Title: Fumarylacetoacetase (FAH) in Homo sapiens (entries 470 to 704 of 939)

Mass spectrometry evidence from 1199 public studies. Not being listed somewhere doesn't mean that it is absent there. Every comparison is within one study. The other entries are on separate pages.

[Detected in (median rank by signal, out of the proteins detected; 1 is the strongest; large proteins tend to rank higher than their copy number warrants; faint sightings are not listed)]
SW1990 cells; rank 2500 of 7000 (1 study)
colorectal adenoma; rank 2200 of 5200 (2 studies, 2100 to 2200)
iris; rank 1600 of 2800 (1 study)
monocyte-derived mature dendritic cells; rank 1900 of 3900 (1 study)
MDA-MB-468 cells; rank 2400 of 6200 (4 studies, 1700 to 3300)
SU.86.86 cells; rank 2700 of 7900 (1 study)
interventricular septum; rank 2200 of 5400 (1 study)
brain organoids (Homo sapiens with Oropouche virus); rank 2200 of 5200 (1 study)
LN-18 cells; rank 1400 of 2300 (1 study)
LS1034 cells; rank 2700 of 7900 (1 study)
intermediate monocytes; rank 2000 of 4100 (1 study)
intrahepatic cholangiocarcinoma cell lines; rank 1600 of 2700 (1 study)
SNU-C5 cells (Homo sapiens with Escherichia coli); rank 2900 of 9100 (1 study)
esophagus; rank 2400 of 5900 (2 studies, 2100 to 2600)
low-grade serous ovarian carcinoma cell lines; rank 2300 of 5500 (1 study)
hippocampus; rank 2000 of 4200 (3 studies, 1700 to 2000)
RS4;11 cells; rank 2400 of 5800 (1 study)
HEK293 cells; rank 2500 of 6800 (37 studies, middle half 2000 to 3100)
Panc 10.05 cells; rank 2300 of 5500 (1 study)
stem cell-derived cardiomyocyte aggregates; rank 2000 of 4000 (1 study)
kidney endothelial cells; rank 2900 of 8500 (1 study)
lentoid bodies; rank 2900 of 8700 (1 study)
olfactory mucosa; rank 1800 of 3300 (1 study)
CA1 region of hippocampus; rank 2300 of 5300 (1 study)
SCC13 cells; rank 2100 of 4400 (1 study)
temporal artery; rank 2000 of 4200 (1 study)
HaCaT cells; rank 2400 of 5800 (5 studies, 1300 to 2800)
HaCaT cells (Homo sapiens with Human alphaherpesvirus 1); rank 2400 of 5800 (1 study)
SNU-C5 cells; rank 2800 of 8000 (1 study)
RKO cells; rank 2400 of 5600 (8 studies, middle half 2000 to 2600)
epithelium overlying fibroblastic foci; rank 1600 of 2500 (1 study)
urothelial tumoroids; rank 2000 of 3800 (1 study)
coronary artery smooth muscle cells; rank 1900 of 3600 (2 studies, 1900 to 2000)
HT-1080 cells; rank 2200 of 4600 (4 studies, 960 to 2900)
A549-hACE2 cells; rank 2600 of 6700 (1 study)
granulosa cells; rank 2200 of 4600 (3 studies, 1700 to 2200)
diffuse intrinsic pontine glioma cells; rank 1900 of 3300 (1 study)
BT-474 cells; rank 2500 of 5800 (4 studies, 1600 to 3000)
A549 cells (Homo sapiens with Human adenovirus C serotype 5); rank 2400 of 5600 (1 study)
HPAC cells; rank 2100 of 4100 (2 studies, 1300 to 2800)
melanoma tumor; rank 1700 of 2700 (1 study)
OVCAR-8 cells; rank 2600 of 6300 (2 studies, 2400 to 2800)
SK-MEL-147 cells; rank 2900 of 8000 (1 study)
SW480 cells; rank 2900 of 8200 (4 studies, 2300 to 3800)
H9 embryonic stem cells; rank 2200 of 4600 (1 study)
A549-hACE2 cells (Homo sapiens with Severe acute respiratory syndrome coronavirus 2); rank 2700 of 6700 (1 study)
bone marrow mesenchymal progenitor cells; rank 1900 of 3500 (1 study)
colon goblet cells; rank 2700 of 6800 (1 study)
ALL-SIL cells; rank 1900 of 3300 (1 study)
HBEC3-KT cells; rank 2300 of 4600 (1 study)
bladder cancer cell lines; rank 2300 of 4900 (1 study)
SK-N-BE(2) cells; rank 2700 of 6800 (2 studies, 2100 to 3300)
RCC4 cells; rank 2600 of 6300 (1 study)
glioma stem cells; rank 2800 of 7000 (3 studies, 1700 to 3500)
aortic endothelial cells; rank 2600 of 6100 (2 studies, 2500 to 2700)
colorectal cancer organoids; rank 2600 of 6300 (2 studies, 1200 to 4100)
alveolar type 2 epithelial cells; rank 1700 of 2600 (1 study)
SUP-T1 cells; rank 1900 of 3100 (1 study)
perirhinal cortex; rank 2300 of 4900 (1 study)
small airway; rank 1700 of 2600 (1 study)
fibroblastic foci; rank 1700 of 2700 (1 study)
monocyte-derived mature dendritic cells (Homo sapiens with Human alphaherpesvirus 2); rank 2100 of 3900 (1 study)
RERF-LC-KJ cells; rank 1900 of 3300 (1 study)
T-ALL cells; rank 2900 of 7500 (1 study)
right atrial appendage; rank 2100 of 3900 (1 study)
AC16 cells; rank 2700 of 6500 (2 studies, 2000 to 3400)
tumor pericytes; rank 2500 of 5600 (1 study)
ovarian carcinoma; rank 2300 of 4400 (1 study)
ovarian clear cell carcinoma cells; rank 2700 of 6100 (1 study)
cerebral cortex; rank 2500 of 5500 (4 studies, 1800 to 2700)
P12-ICHIKAWA cells; rank 2000 of 3300 (1 study)
neural progenitor cells; rank 2900 of 7300 (3 studies, 2900 to 3100)
cardiac endothelial cells; rank 3100 of 8400 (1 study)
JJN-3 cells; rank 3200 of 8400 (1 study)
head and neck squamous cell carcinoma tumor; rank 3300 of 9200 (1 study)
muscle-tendon tissue; rank 1900 of 3000 (1 study)
NIH:OVCAR-3 cells; rank 2400 of 4900 (1 study)
WM-266-4 cells; rank 1700 of 2500 (1 study)
embryonic stem cells; rank 3100 of 8100 (4 studies, 2700 to 4500)
ERα-CALUX cells; rank 2400 of 4700 (1 study)
OE33 cells; rank 2400 of 4600 (2 studies, 1900 to 2800)
entorhinal cortex; rank 2400 of 4800 (1 study)
NLF cells; rank 2100 of 3600 (1 study)
iPSC-derived cardiomyocytes; rank 2800 of 6200 (5 studies, 1500 to 5500)
brainstem organoids; rank 1900 of 3000 (1 study)
OCI-Ly1 cells; rank 3100 of 7900 (1 study)
MO3.13 cells; rank 2000 of 3200 (1 study)
SaOS-2 cells; rank 2600 of 5400 (2 studies, 1500 to 3600)
MRC-5 cells (Homo sapiens with Simian adenovirus Y25 with Severe acute respiratory syndrome coronavirus 2); rank 2700 of 5900 (1 study)
astrocytes; rank 2400 of 4800 (2 studies, 1400 to 3500)
MelJuSo cells; rank 2900 of 6700 (1 study)
colon organoids; rank 2000 of 3300 (3 studies, 1400 to 3200)
brain microvascular endothelial cells; rank 2500 of 5100 (4 studies, 2300 to 2900)
transplanted colon organoids; rank 2900 of 6700 (1 study)
HUVEC; rank 2900 of 6500 (5 studies, 2300 to 4000)
ECRF24 cells; rank 2100 of 3300 (1 study)
mature monocyte-derived dendritic cells (Homo sapiens with human herpesvirus 1); rank 2200 of 3800 (1 study)
RC-K8 cells; rank 3200 of 7800 (1 study)
DAOY cells; rank 2800 of 5900 (2 studies, 2400 to 3200)
patient-derived tumoroids; rank 2900 of 6600 (1 study)
NALM-6 cells; rank 3300 of 8100 (1 study)
H4 neuroglioma cells; rank 2100 of 3500 (1 study)
HPB-ALL cells; rank 2100 of 3200 (1 study)
proximal tubular epithelial cells; rank 2900 of 6400 (1 study)
Ramos cells; rank 2700 of 5500 (2 studies, 2200 to 3200)
osteoblasts; rank 3000 of 7100 (1 study)
iPS cells; rank 2300 of 3800 (4 studies, 2000 to 2300)
cardiac microtissues; rank 1900 of 2800 (1 study)
C-28/I2 cells; rank 2300 of 3800 (1 study)
induced hepatocytes; rank 2800 of 5900 (1 study)
teratoma; rank 2200 of 3400 (1 study)
bile duct; rank 2500 of 4600 (1 study)
MIA PaCa-2 cells; rank 2900 of 6100 (7 studies, 1900 to 4300)
A375R cells; rank 2800 of 5600 (1 study)
GAMG cells; rank 3100 of 7000 (2 studies, 2800 to 3400)
NCI-H1650 cells; rank 2200 of 3300 (1 study)
honeycomb cyst airway; rank 2200 of 3500 (1 study)
dermal lymphatic endothelial cells; rank 2600 of 4600 (1 study)
monocyte-derived mature dendritic cells (Homo sapiens with Human alphaherpesvirus 1); rank 2400 of 3900 (1 study)
SH-SY5Y cells; rank 3300 of 7500 (9 studies, middle half 2700 to 4100)
DU145 cells; rank 3000 of 6200 (2 studies, 2900 to 3000)
OKF6/TERT1 cells; rank 2400 of 4100 (1 study)
Hs 578T cells; rank 2800 of 5500 (1 study)
mesangial cells; rank 3100 of 6800 (1 study)
tumor; rank 3000 of 6200 (1 study)
Ewing sarcoma xenograft tumors (Homo sapiens with Mus musculus); rank 2900 of 5600 (1 study)
cortical organoids; rank 2500 of 4100 (2 studies, 1700 to 3200)
midbrain organoids; rank 3100 of 6300 (1 study)
NCI-H1568 cells; rank 3300 of 7200 (1 study)
SW620 cells; rank 3200 of 6800 (3 studies, 3100 to 3600)
hepatic progenitor cells; rank 2300 of 3400 (1 study)
giant cell tumor of bone cells; rank 3300 of 7000 (1 study)
craniopharyngioma; rank 2300 of 3600 (1 study)
hepatocyte-like cells; rank 2200 of 3300 (1 study)
MRC-5 cells; rank 3000 of 5900 (1 study)
gastric cancer cell lines; rank 3400 of 7500 (1 study)
umbilical vein endothelial cells; rank 3000 of 5900 (2 studies, 2600 to 3500)
LM3 cells; rank 2900 of 5300 (1 study)
ChiPS4 cells; rank 2500 of 3900 (1 study)
HPAF-II cells; rank 2800 of 4900 (1 study)
T-REx-293 cells; rank 3300 of 7100 (2 studies, 2900 to 3800)
endothelial cells; rank 2600 of 4300 (1 study)
EBC-1 cells; rank 3300 of 7100 (1 study)
OMM2.5 cells; rank 2300 of 3400 (1 study)
iPSC-derived dopaminergic neurons; rank 3700 of 8800 (1 study)
colon cancer cells; rank 3100 of 6100 (1 study)
medulloblastoma; rank 3500 of 7700 (2 studies, 2400 to 4700)
A549 cells (Homo sapiens with Severe acute respiratory syndrome coronavirus 2); rank 3100 of 6000 (2 studies, 2900 to 3300)
BeWo b30 cells; rank 2600 of 4000 (1 study)
IGROV1 cells; rank 2900 of 5200 (1 study)
luminal progenitor cells; rank 3100 of 5800 (1 study)
telencephalic organoids; rank 3100 of 5900 (1 study)
A549-ACE2 cells (Homo sapiens with Severe acute respiratory syndrome coronavirus 2); rank 3100 of 5700 (3 studies, 2900 to 3700)
fibroblasts (Homo sapiens with Human betaherpesvirus 5); rank 3400 of 6900 (1 study)
trophectoderm-like cells; rank 3800 of 8600 (1 study)
liver sinusoidal endothelial cells; rank 3400 of 6800 (1 study)
A549-ACE2 cells; rank 3100 of 5700 (3 studies, 2600 to 3900)
nasal mucosa; rank 2600 of 4000 (1 study)
differentiated neural progenitor cells; rank 3200 of 5900 (1 study)
A549-ACE2 cells (Homo sapiens with Severe acute respiratory syndrome-related coronavirus); rank 3200 of 5700 (1 study)
MEL202 R625G-DEG cells; rank 3700 of 7900 (1 study)
hepatic stellate cells; rank 3400 of 6400 (1 study)
lung microvascular endothelial cells; rank 2900 of 4600 (1 study)
naive T cells; rank 3100 of 5400 (1 study)
JeKo-1 cells; rank 3100 of 5500 (1 study)
BT40 cells; rank 2900 of 4600 (1 study)
dermal microvascular endothelial cells; rank 3500 of 6700 (2 studies, 2800 to 4200)
BT-549 cells; rank 3600 of 7200 (2 studies, 3400 to 3800)
osteosarcoma cells; rank 3600 of 7100 (1 study)
EA.hy926 cells; rank 3800 of 7900 (2 studies, 2400 to 5200)
LX-2 cells; rank 3700 of 7300 (2 studies, 3300 to 4100)
Flp-In 293 cells; rank 3800 of 7700 (1 study)
LP-1 cells; rank 3900 of 8100 (1 study)
HMC3 cells; rank 4000 of 8100 (2 studies, 2500 to 5400)
LGG275 astrocytoma cells; rank 3200 of 5300 (1 study)
vertebra bone marrow; rank 3300 of 5400 (1 study)
sperm; rank 3200 of 5000 (4 studies, 1200 to 3800)
fibroblasts (Homo sapiens with human cytomegalovirus); rank 3600 of 6600 (1 study)
astrocytes (Homo sapiens with Severe acute respiratory syndrome coronavirus 2); rank 3300 of 5600 (1 study)
oral squamous cell carcinoma; rank 3000 of 4600 (1 study)
KM12SM cells; rank 3700 of 6700 (1 study)
NT2-D1 cells; rank 3200 of 4800 (1 study)
SK-N-SH cells (Homo sapiens with Severe acute respiratory syndrome coronavirus 2); rank 3100 of 4600 (1 study)
HCT116 cells; rank 3700 of 6700 (15 studies, middle half 3200 to 4200)
memory T cells; rank 3400 of 5500 (1 study)
Flp-In T-REx 293 cells; rank 4200 of 8300 (1 study)
HK-2 cells (Homo sapiens with Severe acute respiratory syndrome coronavirus 2); rank 3000 of 4300 (1 study)
astrocytes (Homo sapiens with Human immunodeficiency virus 1 with Severe acute respiratory syndrome coronavirus 2); rank 3400 of 5600 (1 study)
SK-N-BE(2)-C cells; rank 3200 of 4700 (1 study)
CD4+CCR6+ T cells; rank 3300 of 5000 (1 study)
germinal vesicle oocytes; rank 3700 of 6000 (1 study)
2-cell embryo; rank 3700 of 6100 (1 study)
KYSE-270 cells; rank 4400 of 8300 (1 study)
Burkitt lymphoma tumor; rank 3400 of 4900 (1 study)
SEM cells; rank 4400 of 8100 (1 study)
double-positive cells; rank 3700 of 5800 (1 study)
KM12L4a cells; rank 3700 of 5600 (1 study)
iPSC-derived neurons; rank 4200 of 7400 (2 studies, 3600 to 4800)
HUVEC-CS cells; rank 3800 of 5900 (1 study)
NCI-H23 cells; rank 3900 of 6100 (2 studies, 2400 to 5300)
KCNR cells; rank 4700 of 8700 (1 study)
neurons; rank 3800 of 5800 (1 study)
BE(2)-C cells; rank 4400 of 7400 (1 study)
DKFZ-BT66 cells; rank 3800 of 5700 (1 study)
HFFF2 cells (Homo sapiens with Human betaherpesvirus 5); rank 4200 of 6800 (1 study)
hESC-derived organoids; rank 4400 of 7200 (1 study)
embryoid bodies; rank 5100 of 9500 (1 study)
MD55A3 cells; rank 4700 of 7700 (1 study)
A549 cells (Homo sapiens with Simian adenovirus Y25 with Severe acute respiratory syndrome coronavirus 2); rank 4300 of 6400 (1 study)
KM12 cells; rank 4400 of 6700 (1 study)
iPSC-derived neuronal cells; rank 4900 of 7600 (1 study)
Ishikawa cells; rank 4600 of 6800 (1 study)
lymphoma cell lines; rank 5500 of 9100 (1 study)
iPSC-derived neural cells; rank 5400 of 8300 (1 study)

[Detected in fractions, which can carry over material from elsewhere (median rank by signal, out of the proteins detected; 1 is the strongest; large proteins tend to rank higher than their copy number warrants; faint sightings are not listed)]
primary hepatocytes, culture medium; rank 79 of 870 (1 study)
liver, S9 fraction; rank 92 of 850 (1 study)
liver, RIPA-soluble fraction; rank 150 of 2200 (1 study)
liver, mitochondria; rank 92 of 520 (1 study)
blood, depleted of abundant proteins; rank 110 of 710 (1 study)
RPE1 cells, DNA-protein cross-links; rank 220 of 2200 (1 study)
U937 cells, culture medium; rank 240 of 2100 (1 study)
HepG2 cells, culture medium; rank 190 of 1100 (1 study)
THP-1 cells, culture medium; rank 270 of 2000 (1 study)
spinal microtissues, culture medium; rank 180 of 830 (1 study)
SW480 cells, culture medium; rank 480 of 5100 (1 study)
HepaRG cells, culture medium; rank 170 of 640 (1 study)
adipocytes, culture medium; rank 300 of 1600 (1 study)
glioblastoma cells, culture medium; rank 380 of 2300 (2 studies, 220 to 540)
liver, low-speed pellet; rank 480 of 3600 (1 study)
HEK293 cells, culture medium; rank 290 of 1300 (1 study)
mesenchymal stromal cells, extracellular vesicles; rank 390 of 2200 (1 study)
LS1034 cells, culture medium; rank 660 of 5700 (1 study)
pancreatic ductal adenocarcinoma cells, secretome; rank 490 of 3100 (1 study)
RKO cells, culture medium; rank 430 of 2200 (1 study)
blood plasma, depleted of abundant proteins; rank 380 of 1600 (5 studies, 280 to 630)